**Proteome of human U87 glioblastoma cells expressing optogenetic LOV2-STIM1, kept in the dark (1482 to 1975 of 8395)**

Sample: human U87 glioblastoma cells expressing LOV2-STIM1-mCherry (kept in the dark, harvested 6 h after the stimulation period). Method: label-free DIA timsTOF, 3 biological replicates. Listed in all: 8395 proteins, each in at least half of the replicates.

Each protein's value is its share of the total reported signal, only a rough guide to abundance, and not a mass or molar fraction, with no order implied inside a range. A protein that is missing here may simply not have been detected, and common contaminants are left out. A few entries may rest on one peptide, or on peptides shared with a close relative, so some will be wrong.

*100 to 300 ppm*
symbol	name
AAAS	Aladin
AAK1	AP2-associated protein kinase 1
ABCD3	ATP-binding cassette sub-family D member 3
ABHD10	Palmitoyl-protein thioesterase ABHD10, mitochondrial
ABHD11	sn-1-specific diacylglycerol lipase ABHD11
ACAA1	3-ketoacyl-CoA thiolase, peroxisomal
ACAA2	3-ketoacyl-CoA thiolase, mitochondrial
ACIN1	Apoptotic chromatin condensation inducer in the nucleus
ACOT8	Acyl-coenzyme A thioesterase 8
ACP2	Lysosomal acid phosphatase
ACSL1	Long-chain-fatty-acid--CoA ligase 1
ACTR1A	Alpha-centractin
ADPGK	ADP-dependent glucokinase
ADRM1	Proteasomal ubiquitin receptor ADRM1
ADSS2	Adenylosuccinate synthetase isozyme 2
AFG3L2	Mitochondrial inner membrane m-AAA protease component AFG3L2
ALDH1B1	Aldehyde dehydrogenase X, mitochondrial
ALDH3A2	Aldehyde dehydrogenase family 3 member A2
ALDH7A1	Alpha-aminoadipic semialdehyde dehydrogenase
ALG2	Alpha-1,3/1,6-mannosyltransferase ALG2
AMPD2	AMP deaminase 2
ANO10	Anoctamin-10
AP1S1	AP-1 complex subunit sigma-1A
AP2A2	AP-2 complex subunit alpha-2
AP3D1	AP-3 complex subunit delta-1
AP3M1	AP-3 complex subunit mu-1
APMAP	Adipocyte plasma membrane-associated protein
APOO	MICOS complex subunit MIC26
ARAP1	Arf-GAP with Rho-GAP domain, ANK repeat and PH domain-containing protein 1
ARFGAP1	ADP-ribosylation factor GTPase-activating protein 1
ARHGAP17	Rho GTPase-activating protein 17
ARMCX3	Armadillo repeat-containing X-linked protein 3
ATL2	Atlastin-2
ATP13A1	Endoplasmic reticulum transmembrane helix translocase
ATP6AP1	V-type proton ATPase subunit S1
ATP6V1F	V-type proton ATPase subunit F
B2M	Beta-2-microglobulin
B3GAT3	Galactosylgalactosylxylosylprotein 3-beta-glucuronosyltransferase 3
BAG2	BAG family molecular chaperone regulator 2
BCL7C	B-cell CLL/lymphoma 7 protein family member C
BIN1	Myc box-dependent-interacting protein 1
BMS1	Ribosome biogenesis protein BMS1 homolog
BRIX1	Ribosome biogenesis protein BRX1 homolog
BROX	BRO1 domain-containing protein BROX
BTF3	Transcription factor BTF3
BZW1	eIF5-mimic protein 2
CALB2	Calretinin
CALD1	Caldesmon
CAPN1	Calpain-1 catalytic subunit
CARS2	Probable cysteine--tRNA ligase, mitochondrial
CAT	Catalase
CD109	CD109 antigen
CD276	CD276 antigen
CD59	CD59 glycoprotein
CD70	CD70 antigen
CDC42EP4	Cdc42 effector protein 4
CDH13	Cadherin-13
CDK1	Cyclin-dependent kinase 1
CDK5	Cyclin-dependent kinase 5
CDK5RAP3	CDK5 regulatory subunit-associated protein 3
CHCHD2	Coiled-coil-helix-coiled-coil-helix domain-containing protein 2
CHRAC1	Chromatin accessibility complex protein 1
CIAO1	Probable cytosolic iron-sulfur protein assembly protein CIAO1
CLUH	Clustered mitochondria protein homolog
CMAS	N-acylneuraminate cytidylyltransferase
CNDP2	Cytosolic non-specific dipeptidase
CNN3	Calponin-3
COMMD8	COMM domain-containing protein 8
COPS4	COP9 signalosome complex subunit 4
CPD	Carboxypeptidase D
CPSF2	Cleavage and polyadenylation specificity factor subunit 2
CRAT	Carnitine O-acetyltransferase
CSNK2A1	Casein kinase II subunit alpha
CSPG4	Chondroitin sulfate proteoglycan 4
CSTF2T	Cleavage stimulation factor subunit 2 tau variant
CSTF3	Cleavage stimulation factor subunit 3
CTNNA1	Catenin alpha-1
CTNNBL1	Beta-catenin-like protein 1
CUL2	Cullin-2
CUL4A	Cullin-4A
CYB5R1	NADH-cytochrome b5 reductase 1
CYRIB	CYFIP-related Rac1 interactor B
DAP3	Small ribosomal subunit protein mS29
DBNL	Drebrin-like protein
DCTN6	Dynactin subunit 6
DDRGK1	DDRGK domain-containing protein 1
DDT	D-dopachrome decarboxylase
DDX54	ATP-dependent RNA helicase DDX54
DHCR7	7-dehydrocholesterol reductase
DHRS7	Dehydrogenase/reductase SDR family member 7
DHX36	ATP-dependent DNA/RNA helicase DHX36
DHX38	Pre-mRNA-splicing factor ATP-dependent RNA helicase PRP16
DIS3	Exosome complex exonuclease RRP44
DNAJA2	DnaJ homolog subfamily A member 2
DNAJA3	DnaJ homolog subfamily A member 3, mitochondrial
DNAJB11	DnaJ homolog subfamily B member 11
DNAJB4	DnaJ homolog subfamily B member 4
DNAJC13	DnaJ homolog subfamily C member 13
DNAJC3	DnaJ homolog subfamily C member 3
DNAJC8	DnaJ homolog subfamily C member 8
DNASE2	Deoxyribonuclease-2-alpha
DNMT1	DNA (cytosine-5)-methyltransferase 1
DNPEP	Aspartyl aminopeptidase
DPP3	Dipeptidyl peptidase 3
DUSP3	Dual specificity protein phosphatase 3
DYNC1LI1	Cytoplasmic dynein 1 light intermediate chain 1
DYNC1LI2	Cytoplasmic dynein 1 light intermediate chain 2
ECI1	Enoyl-CoA delta isomerase 1, mitochondrial
EDC4	Enhancer of mRNA-decapping protein 4
EHD2	EH domain-containing protein 2
EHD4	EH domain-containing protein 4
EIF2AK2	Interferon-induced, double-stranded RNA-activated protein kinase
EIF3G	Eukaryotic translation initiation factor 3 subunit G
EIF3J	Eukaryotic translation initiation factor 3 subunit J
EIF4B	Eukaryotic translation initiation factor 4B
ELP3	Elongator complex protein 3
EMC2	ER membrane protein complex subunit 2
EMC4	ER membrane protein complex subunit 4
EML4	Echinoderm microtubule-associated protein-like 4
ENAH	Protein enabled homolog
ENDOG	Endonuclease G, mitochondrial
ENY2	Transcription and mRNA export factor ENY2
EPB41L2	Band 4.1-like protein 2
EPHX1	Epoxide hydrolase 1
EPS15L1	Epidermal growth factor receptor substrate 15-like 1
ERGIC2	Endoplasmic reticulum-Golgi intermediate compartment protein 2
ERLEC1	Endoplasmic reticulum lectin 1
ESD	S-formylglutathione hydrolase
EXOC2	Exocyst complex component 2
EXOSC2	Exosome complex component RRP4
EXOSC6	Exosome complex component MTR3
EXOSC9	Exosome complex component RRP45
FAM162A	Protein FAM162A
FAM50A	Protein FAM50A
FDFT1	Squalene synthase
FHL2	Four and a half LIM domains protein 2
FHOD1	FH1/FH2 domain-containing protein 1
FIP1L1	Pre-mRNA 3'-end-processing factor FIP1
FLII	Protein flightless-1 homolog
FLOT2	Flotillin-2
FTL	Ferritin light chain
FUT8	Alpha-(1,6)-fucosyltransferase
GADD45GIP1	Large ribosomal subunit protein mL64
GALE	UDP-glucose 4-epimerase
GALK1	Galactokinase
GEMIN5	Gem-associated protein 5
GGH	Gamma-glutamyl hydrolase
GHITM	Growth hormone-inducible transmembrane protein
GIPC1	PDZ domain-containing protein GIPC1
GLB1	Beta-galactosidase
GLT8D1	Glycosyltransferase 8 domain-containing protein 1
GNG11	Guanine nucleotide-binding protein G(I)/G(S)/G(O) subunit gamma-11
GNL2	Nucleolar GTP-binding protein 2
GNL3	Guanine nucleotide-binding protein-like 3
GNPNAT1	Glucosamine 6-phosphate N-acetyltransferase
GOLPH3	Golgi phosphoprotein 3
GORASP2	Golgi reassembly-stacking protein 2
GPAA1	GPI-anchor transamidase component GPAA1
GPX1	Glutathione peroxidase 1
GRB2	Growth factor receptor-bound protein 2
GRN	Progranulin
GRSF1	G-rich sequence factor 1
GSDME	Gasdermin-E
GSPT2	Eukaryotic peptide chain release factor GTP-binding subunit ERF3B
GSTM1	Glutathione S-transferase Mu 1
GSTM2	Glutathione S-transferase Mu 2
GYG1	Glycogenin-1
H1-10	Histone H1.10
H6PD	GDH/6PGL endoplasmic bifunctional protein
HARS2	Histidine--tRNA ligase, mitochondrial
HAT1	Histone acetyltransferase type B catalytic subunit
HCCS	Holocytochrome c-type synthase
HERC4	Probable E3 ubiquitin-protein ligase HERC4
HEXA	Beta-hexosaminidase subunit alpha
HGS	Hepatocyte growth factor-regulated tyrosine kinase substrate
HIBADH	3-hydroxyisobutyrate dehydrogenase, mitochondrial
HMGA2	High mobility group protein HMGI-C
HSPA14	Heat shock 70 kDa protein 14
HTRA1	Serine protease HTRA1
IDH3B	Isocitrate dehydrogenase [NAD] subunit beta, mitochondrial
IDH3G	Isocitrate dehydrogenase [NAD] subunit gamma, mitochondrial
IFT27	Intraflagellar transport protein 27 homolog
IGF2BP2	Insulin-like growth factor 2 mRNA-binding protein 2
IK	Protein Red
IL1RN	Interleukin-1 receptor antagonist protein
IMPA1	Inositol monophosphatase 1
IRGQ	Immunity-related GTPase family Q protein
ISOC2	Isochorismatase domain-containing protein 2
ITPA	Inosine triphosphate pyrophosphatase
IWS1	Protein IWS1 homolog
JMJD6	Bifunctional arginine demethylase and lysyl-hydroxylase JMJD6
KDM1A	Lysine-specific histone demethylase 1A
KIAA1217	Sickle tail protein homolog
KIF2A	Kinesin-like protein KIF2A
KLC1	Kinesin light chain 1
L2HGDH	L-2-hydroxyglutarate dehydrogenase, mitochondrial
LACTB	Serine beta-lactamase-like protein LACTB, mitochondrial
LACTB2	Endoribonuclease LACTB2
LAMB1	Laminin subunit beta-1
LAMTOR3	Ragulator complex protein LAMTOR3
LARS2	Leucine--tRNA ligase, mitochondrial
LASP1	LIM and SH3 domain protein 1
LCLAT1	Lysocardiolipin acyltransferase 1
LEMD2	LEM domain-containing protein 2
LLGL1	Lethal(2) giant larvae protein homolog 1
LLPH	Protein LLP homolog
LPCAT1	Lysophosphatidylcholine acyltransferase 1
LRRC47	Leucine-rich repeat-containing protein 47
LSG1	Large subunit GTPase 1 homolog
LSM12	Protein LSM12
LSM2	U6 snRNA-associated Sm-like protein LSm2
LTN1	E3 ubiquitin-protein ligase listerin
MACF1	Microtubule-actin cross-linking factor 1, isoforms 1/2/3/4/5
MAN2B1	Lysosomal alpha-mannosidase
MAP2K1	Dual specificity mitogen-activated protein kinase kinase 1
MAP2K2	Dual specificity mitogen-activated protein kinase kinase 2
MAP3K20	Mitogen-activated protein kinase kinase kinase 20
MAPK14	Mitogen-activated protein kinase 14
MARCKS	Myristoylated alanine-rich C-kinase substrate
MB21D2	Nucleotidyltransferase MB21D2
MCAT	Malonyl-CoA-acyl carrier protein transacylase, mitochondrial
MCRIP1	Mapk-regulated corepressor-interacting protein 1
MED12	Mediator of RNA polymerase II transcription subunit 12
MFN1	Mitofusin-1
MFSD10	Major facilitator superfamily domain-containing protein 10
MPC2	Mitochondrial pyruvate carrier 2
MPZL1	Myelin protein zero-like protein 1
MRGBP	MRG/MORF4L-binding protein
MRPL11	Large ribosomal subunit protein uL11m
MRPL14	Large ribosomal subunit protein uL14m
MRPL3	Large ribosomal subunit protein uL3m
MRPL39	Large ribosomal subunit protein mL39
MRPL4	Large ribosomal subunit protein uL4m
MRPL44	Large ribosomal subunit protein mL44
MRPL47	Large ribosomal subunit protein uL29m
MRPL51	Large ribosomal subunit protein mL51
MRPS18A	Large ribosomal subunit protein mL66
MRPS18B	Small ribosomal subunit protein mS40
MRPS27	Small ribosomal subunit protein mS27
MSH6	DNA mismatch repair protein Msh6
MTHFD2	Bifunctional methylenetetrahydrofolate dehydrogenase/cyclohydrolase, mitochondrial
MYO1E	Unconventional myosin-Ie
NAA25	N-alpha-acetyltransferase 25, NatB auxiliary subunit
NAA50	N-alpha-acetyltransferase 50
NAP1L4	Nucleosome assembly protein 1-like 4
NCAPG	Condensin complex subunit 3
NCAPH	Condensin complex subunit 2
NCKAP1	Nck-associated protein 1
NCOA5	Nuclear receptor coactivator 5
NDRG3	Protein NDRG3
NDUFA12	NADH dehydrogenase [ubiquinone] 1 alpha subcomplex subunit 12
NDUFB6	NADH dehydrogenase [ubiquinone] 1 beta subcomplex subunit 6
NDUFB7	NADH dehydrogenase [ubiquinone] 1 beta subcomplex subunit 7
NDUFS5	NADH dehydrogenase [ubiquinone] iron-sulfur protein 5
NHERF1	Na(+)/H(+) exchange regulatory cofactor NHE-RF1
NHLRC2	NHL repeat-containing protein 2
NIFK	MKI67 FHA domain-interacting nucleolar phosphoprotein
NIPSNAP2	Protein NipSnap homolog 2
NLRP5	NACHT, LRR and PYD domains-containing protein 5
NOL10	Nucleolar protein 10
NOL7	U3 small nucleolar RNA-associated protein NOL7
NOL9	Polynucleotide 5'-hydroxyl-kinase NOL9
NOP14	Nucleolar protein 14
NOP9	Nucleolar protein 9
NOTCH2	Neurogenic locus notch homolog protein 2
NRP2	Neuropilin-2
NT5DC2	5'-nucleotidase domain-containing protein 2
NTPCR	Cancer-related nucleoside-triphosphatase
NUFIP2	FMR1-interacting protein NUFIP2
NUP205	Nuclear pore complex protein Nup205
NUP37	Nucleoporin Nup37
NUP43	Nucleoporin Nup43
NUP50	Nuclear pore complex protein Nup50
NUP62	Nuclear pore glycoprotein p62
NXPE4	NXPE family member 4
OGT	UDP-N-acetylglucosamine--peptide N-acetylglucosaminyltransferase 110 kDa subunit
OSBPL11	Oxysterol-binding protein-related protein 11
OTUB1	Ubiquitin thioesterase OTUB1
P4HA1	Prolyl 4-hydroxylase subunit alpha-1
PAK1IP1	p21-activated protein kinase-interacting protein 1
PAK2	Serine/threonine-protein kinase PAK 2
PAPOLA	Poly(A) polymerase alpha
PARVB	Beta-parvin
PBDC1	Protein PBDC1
PBK	Lymphokine-activated killer T-cell-originated protein kinase
PCMT1	Protein-L-isoaspartate(D-aspartate) O-methyltransferase
PCMTD1	Protein-L-isoaspartate O-methyltransferase domain-containing protein 1
PDCD10	Programmed cell death protein 10
PDPR	Pyruvate dehydrogenase phosphatase regulatory subunit, mitochondrial
PDXDC1	Pyridoxal-dependent decarboxylase domain-containing protein 1
PEA15	Astrocytic phosphoprotein PEA-15
PEX11B	Peroxisomal membrane protein 11B
PEX14	Peroxisomal membrane protein PEX14
PFDN1	Prefoldin subunit 1
PFKL	ATP-dependent 6-phosphofructokinase, liver type
PGM1	Phosphoglucomutase-1
PHC2	Polyhomeotic-like protein 2
PIN4	Peptidyl-prolyl cis-trans isomerase NIMA-interacting 4
PIP4P1	Type 1 phosphatidylinositol 4,5-bisphosphate 4-phosphatase
PITPNA	Phosphatidylinositol transfer protein alpha isoform
PLAA	Phospholipase A-2-activating protein
PLCG1	1-phosphatidylinositol 4,5-bisphosphate phosphodiesterase gamma-1
PLTP	Phospholipid transfer protein
POLR2B	DNA-directed RNA polymerase II subunit RPB2
POLR2C	DNA-directed RNA polymerase II subunit RPB3
POP1	Ribonucleases P/MRP protein subunit POP1
PPA2	Inorganic pyrophosphatase 2, mitochondrial
PPIG	Peptidyl-prolyl cis-trans isomerase G
PPIL4	Peptidyl-prolyl cis-trans isomerase-like 4
PPME1	Protein phosphatase methylesterase 1
PPP2CA	Serine/threonine-protein phosphatase 2A catalytic subunit alpha isoform
PPP2R5D	Serine/threonine-protein phosphatase 2A 56 kDa regulatory subunit delta isoform
PPT1	Palmitoyl-protein thioesterase 1
PRCP	Lysosomal Pro-X carboxypeptidase
PRDX2	Peroxiredoxin-2
PRIM2	DNA primase large subunit
PRKAA1	5'-AMP-activated protein kinase catalytic subunit alpha-1
PRKACA	cAMP-dependent protein kinase catalytic subunit alpha
PRKCA	Protein kinase C alpha type
PRPF31	U4/U6 small nuclear ribonucleoprotein Prp31
PRPF38B	Pre-mRNA-splicing factor 38B
PRPF4	U4/U6 small nuclear ribonucleoprotein Prp4
PRPS1	Ribose-phosphate pyrophosphokinase 1
PRPSAP2	Phosphoribosyl pyrophosphate synthase-associated protein 2
PSMB7	Proteasome subunit beta type-7
PSMD5	26S proteasome non-ATPase regulatory subunit 5
PSMG1	Proteasome assembly chaperone 1
PSMG2	Proteasome assembly chaperone 2
PSPC1	Paraspeckle component 1
PTGES2	Prostaglandin E synthase 2
PTGFRN	Prostaglandin F2 receptor negative regulator
PTGR1	Prostaglandin reductase 1
PUM3	Pumilio homolog 3
PURA	Transcriptional activator protein Pur-alpha
PURB	Transcriptional regulator protein Pur-beta
PWP1	Periodic tryptophan protein 1 homolog
PWP2	Periodic tryptophan protein 2 homolog
QPCTL	Glutaminyl-peptide cyclotransferase-like protein
RAB34	Ras-related protein Rab-34
RAB3B	Ras-related protein Rab-3B
RAB3GAP2	Rab3 GTPase-activating protein non-catalytic subunit
RAB8B	Ras-related protein Rab-8B
RAD23A	UV excision repair protein RAD23 homolog A
RAPH1	Ras-associated and pleckstrin homology domains-containing protein 1
RASA1	Ras GTPase-activating protein 1
RAVER1	Ribonucleoprotein PTB-binding 1
RBM12	RNA-binding protein 12
RBM25	RNA-binding protein 25
RBM5	RNA-binding protein 5
RBMS1	RNA-binding motif, single-stranded-interacting protein 1
RBPMS	RNA-binding protein with multiple splicing
RCN2	Reticulocalbin-2
RDX	Radixin
REEP5	Receptor expression-enhancing protein 5
RETREG3	Reticulophagy regulator 3
RFC3	Replication factor C subunit 3
RFT1	Man(5)GlcNAc(2)-PP-dolichol translocation protein RFT1
RHBDD2	Rhomboid domain-containing protein 2
RIC8A	Chaperone Ric-8A
RMDN3	Regulator of microtubule dynamics protein 3
RNPS1	RNA-binding protein with serine-rich domain 1
RO60	RNA-binding protein RO60
RPA1	Replication protein A 70 kDa DNA-binding subunit
RPGRIP1L	Protein fantom
RRM1	Ribonucleoside-diphosphate reductase large subunit
RRP12	RRP12-like protein
RRP9	U3 small nucleolar RNA-interacting protein 2
RRS1	Ribosome biogenesis regulatory protein homolog
RUFY1	RUN and FYVE domain-containing protein 1
SAR1B	Small COPII coat GTPase SAR1B
SART3	Spliceosome associated factor 3, U4/U6 recycling protein
SBDS	Ribosome maturation protein SBDS
SCCPDH	Saccharopine dehydrogenase-like oxidoreductase
SDC1	Syndecan-1
SEC23B	Protein transport protein Sec23B
SEC24D	Protein transport protein Sec24D
SEC63	Translocation protein SEC63 homolog
SENP3	Sentrin-specific protease 3
SEPHS1	Selenide, water dikinase 1
SERPINB1	Leukocyte elastase inhibitor
SERPINE1	Plasminogen activator inhibitor 1
SF3A2	Splicing factor 3A subunit 2
SF3B5	Splicing factor 3B subunit 5
SH3GL1	Endophilin-A2
SHTN1	Shootin-1
SLC16A1	Monocarboxylate transporter 1
SLC27A4	Long-chain fatty acid transport protein 4
SLC2A1	Solute carrier family 2, facilitated glucose transporter member 1
SLC35A4	SLC35A4 upstream open reading frame protein
SLFN5	Schlafen family member 5
SMARCA4	SWI/SNF-related matrix-associated actin-dependent regulator of chromatin subfamily A member 4
SMC3	Structural maintenance of chromosomes protein 3
SNRPA	U1 small nuclear ribonucleoprotein A
SNRPD2	Small nuclear ribonucleoprotein Sm D2
SNX5	Sorting nexin-5
SOAT1	Sterol O-acyltransferase 1
SP100	Nuclear autoantigen Sp-100
SPECC1L	Cytospin-A
SRPRA	Signal recognition particle receptor subunit alpha
SRRT	Serrate RNA effector molecule homolog
STAM	Signal transducing adapter molecule 1
STX4	Syntaxin-4
STX5	Syntaxin-5
STX7	Syntaxin-7
SUN2	SUN domain-containing protein 2
SURF1	Surfeit locus protein 1
SYNJ2BP	Synaptojanin-2-binding protein
TACO1	Translational activator of cytochrome c oxidase 1
TAPBP	Tapasin
TARS2	Threonine--tRNA ligase, mitochondrial
TBC1D23	TBC1 domain family member 23
TBL3	Transducin beta-like protein 3
TEX264	Testis-expressed protein 264
TFAM	Transcription factor A, mitochondrial
TFB1M	Dimethyladenosine transferase 1, mitochondrial
TFG	Protein TFG
THOC3	THO complex subunit 3
THOP1	Thimet oligopeptidase
TIMM10	Mitochondrial import inner membrane translocase subunit Tim10
TIMM8A	Mitochondrial import inner membrane translocase subunit Tim8 A
TIMM9	Mitochondrial import inner membrane translocase subunit Tim9
TMED5	Transmembrane emp24 domain-containing protein 5
TMEM126A	Transmembrane protein 126A
TMOD3	Tropomodulin-3
TNRC18	Trinucleotide repeat-containing gene 18 protein
TOMM20	Mitochondrial import receptor subunit TOM20 homolog
TOR1A	Torsin-1A
TOR1AIP2	Torsin-1A-interacting protein 2
TPP2	Tripeptidyl-peptidase 2
TRAPPC3	Trafficking protein particle complex subunit 3
TRIAP1	TP53-regulated inhibitor of apoptosis 1
TRIP6	Thyroid receptor-interacting protein 6
TSPO	Translocator protein
TSR1	Pre-rRNA-processing protein TSR1 homolog
TXLNA	Alpha-taxilin
TXN2	Thioredoxin, mitochondrial
UBA2	SUMO-activating enzyme subunit 2
UBR4	E3 ubiquitin-protein ligase UBR4
UBTF	Nucleolar transcription factor 1
UBXN1	UBX domain-containing protein 1
UCHL5	Ubiquitin carboxyl-terminal hydrolase isozyme L5
UFL1	E3 UFM1-protein ligase 1
UHRF1	E3 ubiquitin-protein ligase UHRF1
UQCRQ	Cytochrome b-c1 complex subunit 8
USP10	Ubiquitin carboxyl-terminal hydrolase 10
USP39	Ubiquitin carboxyl-terminal hydrolase 39
UTP20	Small subunit processome component 20 homolog
UTP4	U3 small nucleolar RNA-associated protein 4 homolog
UTRN	Utrophin
VPS29	Vacuolar protein sorting-associated protein 29
WDFY1	WD repeat and FYVE domain-containing protein 1
WDR3	WD repeat-containing protein 3
WDR36	WD repeat-containing protein 36
WDR43	WD repeat-containing protein 43
WDR62	WD repeat-containing protein 62
WRNIP1	ATPase WRNIP1
XPOT	Exportin-T
YARS2	Tyrosine--tRNA ligase, mitochondrial
YKT6	Synaptobrevin homolog YKT6
YME1L1	ATP-dependent zinc metalloprotease YME1L1
YY1	Transcriptional repressor protein YY1
ZC3H14	Zinc finger CCCH domain-containing protein 14
ZC3H15	Zinc finger CCCH domain-containing protein 15
ZC3HAV1	Zinc finger CCCH-type antiviral protein 1
ZFR	Zinc finger RNA-binding protein

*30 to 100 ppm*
symbol	protein name
APOBEC3B	DNA dC->dU-editing enzyme APOBEC-3B
CCDC6	Coiled-coil domain-containing protein 6
CLNS1A	Methylosome subunit pICln
CPSF3	Cleavage and polyadenylation specificity factor subunit 3
DARS2	Aspartate--tRNA ligase, mitochondrial
DIDO1	Death-inducer obliterator 1
EIF2D	Eukaryotic translation initiation factor 2D
FAM114A1	Protein NOXP20
FKBP7	Peptidyl-prolyl cis-trans isomerase FKBP7
GABARAPL2	Gamma-aminobutyric acid receptor-associated protein-like 2
GAK	Cyclin-G-associated kinase
HDGFL3	Hepatoma-derived growth factor-related protein 3
LMO7	LIM domain only protein 7
LRRN2	Leucine-rich repeat neuronal protein 2
MRPL23	Large ribosomal subunit protein uL23m
MRPL27	Large ribosomal subunit protein bL27m
NEK9	Serine/threonine-protein kinase Nek9
NOC2L	Nucleolar complex protein 2 homolog
PITHD1	PITH domain-containing protein 1
PPP2R5E	Serine/threonine-protein phosphatase 2A 56 kDa regulatory subunit epsilon isoform
QSOX2	Sulfhydryl oxidase 2
S100A16	Protein S100-A16
SCO1	Protein SCO1 homolog, mitochondrial
SCRN1	Secernin-1
SEMA7A	Semaphorin-7A
STRN3	Striatin-3
TBL1XR1	F-box-like/WD repeat-containing protein TBL1XR1
TCAF1	TRPM8 channel-associated factor 1
VKORC1	Vitamin K epoxide reductase complex subunit 1